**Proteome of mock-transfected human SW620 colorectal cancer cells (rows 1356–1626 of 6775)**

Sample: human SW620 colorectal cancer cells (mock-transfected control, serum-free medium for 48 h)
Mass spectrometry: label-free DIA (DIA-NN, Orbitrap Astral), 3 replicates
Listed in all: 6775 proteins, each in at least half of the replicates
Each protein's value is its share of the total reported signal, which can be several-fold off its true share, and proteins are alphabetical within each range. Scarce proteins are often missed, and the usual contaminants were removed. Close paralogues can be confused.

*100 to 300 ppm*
AASDHPPT, L-aminoadipate-semialdehyde dehydrogenase-phosphopantetheinyl transferase
ABCD3, ATP-binding cassette sub-family D member 3
ACO1, Cytoplasmic aconitate hydratase
ADH5, Alcohol dehydrogenase class-3
AK4, Adenylate kinase 4, mitochondrial
AK6, Adenylate kinase isoenzyme 6
ANLN, Anillin
AP2A1, AP-2 complex subunit alpha-1
APOO, MICOS complex subunit MIC26
ARHGAP18, Rho GTPase-activating protein 18
ARHGEF2, Rho guanine nucleotide exchange factor 2
ARL1, ADP-ribosylation factor-like protein 1
ARL6IP5, PRA1 family protein 3
ARMC1, Armadillo repeat-containing protein 1
ARMC10, Armadillo repeat-containing protein 10
ARPC1A, Actin-related protein 2/3 complex subunit 1A
ATP6V1G1, V-type proton ATPase subunit G 1
BAZ1B, Tyrosine-protein kinase BAZ1B
BCAT2, Branched-chain-amino-acid aminotransferase, mitochondrial
BCL7C, B-cell CLL/lymphoma 7 protein family member C
BIN1, Myc box-dependent-interacting protein 1
C11orf54, Ester hydrolase C11orf54
C1D, Nuclear nucleic acid-binding protein C1D
CAB39, Calcium-binding protein 39
CALD1, Caldesmon
CAPG, Macrophage-capping protein
CARM1, Histone-arginine methyltransferase CARM1
CARMIL1, F-actin-uncapping protein LRRC16A
CD2AP, CD2-associated protein
CDIPT, CDP-diacylglycerol--inositol 3-phosphatidyltransferase
CHERP, Calcium homeostasis endoplasmic reticulum protein
CHLSN, Protein cholesin
CHMP2A, Charged multivesicular body protein 2a
CHORDC1, Cysteine and histidine-rich domain-containing protein 1
CIAO1, Probable cytosolic iron-sulfur protein assembly protein CIAO1
CLINT1, Clathrin interactor 1
CMBL, Carboxymethylenebutenolidase homolog
COASY, Bifunctional coenzyme A synthase
COPS6, COP9 signalosome complex subunit 6
COPS7A, COP9 signalosome complex subunit 7a
COX5B, Cytochrome c oxidase subunit 5B, mitochondrial
CRK, Adapter molecule crk
CTNNBL1, Beta-catenin-like protein 1
CYFIP1, Cytoplasmic FMR1-interacting protein 1
DCTD, Deoxycytidylate deaminase
DCUN1D5, DCN1-like protein 5
DDRGK1, DDRGK domain-containing protein 1
DDX27, Probable ATP-dependent RNA helicase DDX27
DFFA, DNA fragmentation factor subunit alpha
DNAJA3, DnaJ homolog subfamily A member 3, mitochondrial
DNAJC19, Mitochondrial import inner membrane translocase subunit TIM14
DNAJC3, DnaJ homolog subfamily C member 3
DNM1, Dynamin-1
DRG1, Developmentally-regulated GTP-binding protein 1
DRG2, Developmentally-regulated GTP-binding protein 2
DYNC1LI1, Cytoplasmic dynein 1 light intermediate chain 1
ECD, Protein ecdysoneless homolog
ECT2, Protein ECT2
EDC3, Enhancer of mRNA-decapping protein 3
EHD1, EH domain-containing protein 1
EIF2B1, Translation initiation factor eIF2B subunit alpha
ERH, Enhancer of rudimentary homolog
EXOSC2, Exosome complex component RRP4
FLAD1, FAD synthase
FLNC, Filamin-C
FN3KRP, Ketosamine-3-kinase
FOLR1, Folate receptor alpha
FOXK1, Forkhead box protein K1
FTH1, Ferritin heavy chain
GAA, Lysosomal alpha-glucosidase
GAK, Cyclin-G-associated kinase
GBE1, 1,4-alpha-glucan-branching enzyme
GCLC, Glutamate--cysteine ligase catalytic subunit
GFM1, Elongation factor G, mitochondrial
GFUS, GDP-L-fucose synthase
GLO1, Lactoylglutathione lyase
GMPPB, Mannose-1-phosphate guanylyltransferase catalytic subunit beta
GPD2, Glycerol-3-phosphate dehydrogenase, mitochondrial
GRSF1, G-rich sequence factor 1
GTF2F2, General transcription factor IIF subunit 2
GTF3C5, General transcription factor 3C polypeptide 5
HELLS, Lymphoid-specific helicase
HGF, Hepatocyte growth factor
HIP1R, Huntingtin-interacting protein 1-related protein
HMGN2, Non-histone chromosomal protein HMG-17
HMOX2, Heme oxygenase 2
HSPB1, Heat shock protein beta-1
IGF2R, Cation-independent mannose-6-phosphate receptor
IK, Protein Red
ILK, Scaffold protein ILK
ITGB4, Integrin beta-4
KPNA1, Importin subunit alpha-5
KPNA4, Importin subunit alpha-3
KTN1, Kinectin
LAS1L, Ribosomal biogenesis protein LAS1L
LEMD2, LEM domain-containing protein 2
LMO7, LIM domain only protein 7
LSM6, U6 snRNA-associated Sm-like protein LSm6
MAP2K3, Dual specificity mitogen-activated protein kinase kinase 3
MKI67, Proliferation marker protein Ki-67
MRI1, Methylthioribose-1-phosphate isomerase
MRPL1, Large ribosomal subunit protein uL1m
MRPL4, Large ribosomal subunit protein uL4m
MRPL46, Large ribosomal subunit protein mL46
MRPS10, Small ribosomal subunit protein uS10m
MRPS27, Small ribosomal subunit protein mS27
MRPS34, Small ribosomal subunit protein mS34
MT-ATP6, ATP synthase F(0) complex subunit a
MVP, Major vault protein
MYO1D, Unconventional myosin-Id
MYOF, Myoferlin
NAA10, N-alpha-acetyltransferase 10
NAA15, N-alpha-acetyltransferase 15, NatA auxiliary subunit
NAGK, N-acetyl-D-glucosamine kinase
NAP1L1, Nucleosome assembly protein 1-like 1
NAPA, Alpha-soluble NSF attachment protein
NAXD, ATP-dependent (S)-NAD(P)H-hydrate dehydratase
NCKAP1, Nck-associated protein 1
NCOA5, Nuclear receptor coactivator 5
NDRG3, Protein NDRG3
NDUFA6, NADH dehydrogenase [ubiquinone] 1 alpha subcomplex subunit 6
NDUFA9, NADH dehydrogenase [ubiquinone] 1 alpha subcomplex subunit 9, mitochondrial
NDUFB4, NADH dehydrogenase [ubiquinone] 1 beta subcomplex subunit 4
NDUFB5, NADH dehydrogenase [ubiquinone] 1 beta subcomplex subunit 5, mitochondrial
NDUFB7, NADH dehydrogenase [ubiquinone] 1 beta subcomplex subunit 7
NFS1, Cysteine desulfurase
NIT2, Omega-amidase NIT2
NOA1, Nitric oxide-associated protein 1
NUDCD1, NudC domain-containing protein 1
NUP160, Nuclear pore complex protein Nup160
NUP214, Nuclear pore complex protein Nup214
NUP37, Nucleoporin Nup37
NUP88, Nuclear pore complex protein Nup88
NXF1, Nuclear RNA export factor 1
OGFR, Opioid growth factor receptor
OPA1, Dynamin-like GTPase OPA1, mitochondrial
OXA1L, Mitochondrial inner membrane protein OXA1L
PAK1, Serine/threonine-protein kinase PAK 1
PCLAF, PCNA-associated factor
PCYOX1, Prenylcysteine oxidase 1
PCYT2, Ethanolamine-phosphate cytidylyltransferase
PDCL3, Phosducin-like protein 3
PDHX, Pyruvate dehydrogenase protein X component, mitochondrial
PDS5A, Sister chromatid cohesion protein PDS5 homolog A
PEPD, Xaa-Pro dipeptidase
PGRMC1, Membrane-associated progesterone receptor component 1
PLAA, Phospholipase A-2-activating protein
PLPBP, Pyridoxal phosphate homeostasis protein
PLRG1, Pleiotropic regulator 1
PM20D2, Xaa-Arg dipeptidase
PMPCB, Mitochondrial-processing peptidase subunit beta
POLDIP2, Polymerase delta-interacting protein 2
POLR2C, DNA-directed RNA polymerase II subunit RPB3
POLR2M, DNA-directed RNA polymerase II subunit GRINL1A
POR, NADPH--cytochrome P450 reductase
PPHLN1, Periphilin-1
PPIE, Peptidyl-prolyl cis-trans isomerase E
PPIH, Peptidyl-prolyl cis-trans isomerase H
PPP1CC, Serine/threonine-protein phosphatase PP1-gamma catalytic subunit
PPP2R5D, Serine/threonine-protein phosphatase 2A 56 kDa regulatory subunit delta isoform
PPP6C, Serine/threonine-protein phosphatase 6 catalytic subunit
PRKCA, Protein kinase C alpha type
PRPF3, U4/U6 small nuclear ribonucleoprotein Prp3
PRPF4, U4/U6 small nuclear ribonucleoprotein Prp4
PRRC1, Protein PRRC1
PSAP, Prosaposin
PSMD9, 26S proteasome non-ATPase regulatory subunit 9
PSME3IP1, PSME3-interacting protein
PTBP3, Polypyrimidine tract-binding protein 3
PURA, Transcriptional activator protein Pur-alpha
QARS1, Glutamine--tRNA ligase
RAB5A, Ras-related protein Rab-5A
RANBP3, Ran-binding protein 3
RAVER1, Ribonucleoprotein PTB-binding 1
RBM25, RNA-binding protein 25
RBM26, RNA-binding protein 26
RHEB, GTP-binding protein Rheb
RIC8A, Chaperone Ric-8A
RNPEP, Aminopeptidase B
RPL37A, Large ribosomal subunit protein eL43
RPS23, Small ribosomal subunit protein uS12
RRP9, U3 small nucleolar RNA-interacting protein 2
SAMHD1, Deoxynucleoside triphosphate triphosphohydrolase SAMHD1
SCARB1, Scavenger receptor class B member 1
SCD, Stearoyl-CoA desaturase
SEPTIN11, Septin-11
SH3KBP1, SH3 domain-containing kinase-binding protein 1
SMN1, Survival motor neuron protein
SMU1, WD40 repeat-containing protein SMU1
SMYD5, Protein-lysine N-trimethyltransferase SMYD5
SNX6, Sorting nexin-6
SPAG9, C-Jun-amino-terminal kinase-interacting protein 4
SPR, Sepiapterin reductase
SRP14, Signal recognition particle 14 kDa protein
STAT1, Signal transducer and activator of transcription 1-alpha/beta
SUPT5H, Transcription elongation factor SPT5
SYAP1, Synapse-associated protein 1
TANGO2, Transport and Golgi organization protein 2 homolog
TBC1D15, TBC1 domain family member 15
TERF2IP, Telomeric repeat-binding factor 2-interacting protein 1
THOC2, THO complex subunit 2
TK1, Thymidine kinase, cytosolic
TM7SF3, Transmembrane 7 superfamily member 3
TM9SF4, Transmembrane 9 superfamily member 4
TMCO1, Calcium load-activated calcium channel
TMED2, Transmembrane emp24 domain-containing protein 2
TOLLIP, Toll-interacting protein
TSFM, Elongation factor Ts, mitochondrial
TSG101, Tumor susceptibility gene 101 protein
U2SURP, U2 snRNP-associated SURP motif-containing protein
UBA6, Ubiquitin-like modifier-activating enzyme 6
UBAC2, Ubiquitin-associated domain-containing protein 2
UBE2T, Ubiquitin-conjugating enzyme E2 T
UFD1, Ubiquitin recognition factor in ER-associated degradation protein 1
UFL1, E3 UFM1-protein ligase 1
USP10, Ubiquitin carboxyl-terminal hydrolase 10
USP39, Ubiquitin carboxyl-terminal hydrolase 39
VPS25, Vacuolar protein-sorting-associated protein 25
VPS29, Vacuolar protein sorting-associated protein 29
WASH3P/WASH2P, Putative WAS protein family homolog 3
WDR43, WD repeat-containing protein 43
WNK1, Serine/threonine-protein kinase WNK1
YAP1, Transcriptional coactivator YAP1
YTHDF2, YTH domain-containing family protein 2
ZC3H15, Zinc finger CCCH domain-containing protein 15
ZFR, Zinc finger RNA-binding protein
ZNF638, Zinc finger protein 638
ZPR1, Zinc finger protein ZPR1

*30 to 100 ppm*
ABHD10, Palmitoyl-protein thioesterase ABHD10, mitochondrial
ACAT2, Acetyl-CoA acetyltransferase, cytosolic
ACOX1, Peroxisomal acyl-coenzyme A oxidase 1
ADNP, Activity-dependent neuroprotector homeobox protein
AGMAT, Guanidino acid hydrolase, mitochondrial
ARFIP1, Arfaptin-1
ARL8A, ADP-ribosylation factor-like protein 8A
C11orf98, Uncharacterized protein C11orf98
CDC34, Ubiquitin-conjugating enzyme E2 R1
CHMP1A, Charged multivesicular body protein 1a
CLIC4, Chloride intracellular channel protein 4
CLTB, Clathrin light chain B
CNOT10, CCR4-NOT transcription complex subunit 10
COG4, Conserved oligomeric Golgi complex subunit 4
COPS5, COP9 signalosome complex subunit 5
DBNL, Drebrin-like protein
EIF2B4, Translation initiation factor eIF2B subunit delta
EML4, Echinoderm microtubule-associated protein-like 4
FAF2, FAS-associated factor 2
FAM3C, Protein FAM3C
GPATCH4, G patch domain-containing protein 4
GYG1, Glycogenin-1
HMGN1, Non-histone chromosomal protein HMG-14
MORF4L2, Mortality factor 4-like protein 2
MRPL9, Large ribosomal subunit protein bL9m
MRPS7, Small ribosomal subunit protein uS7m
NES, Nestin
NSDHL, Sterol-4-alpha-carboxylate 3-dehydrogenase, decarboxylating
OSBP2, Oxysterol-binding protein 2
PFDN1, Prefoldin subunit 1
PLBD2, Putative phospholipase B-like 2
POLR1D, DNA-directed RNA polymerases I and III subunit RPAC2
RFC2, Replication factor C subunit 2
RPS29, Small ribosomal subunit protein uS14
SCFD1, Sec1 family domain-containing protein 1
SLC16A1, Monocarboxylate transporter 1
SNTB1, Beta-1-syntrophin
SRPRA, Signal recognition particle receptor subunit alpha
STAU1, Double-stranded RNA-binding protein Staufen homolog 1
TP53, Cellular tumor antigen p53
TRIM26, Tripartite motif-containing protein 26
UCK2, Uridine-cytidine kinase 2
UQCRQ, Cytochrome b-c1 complex subunit 8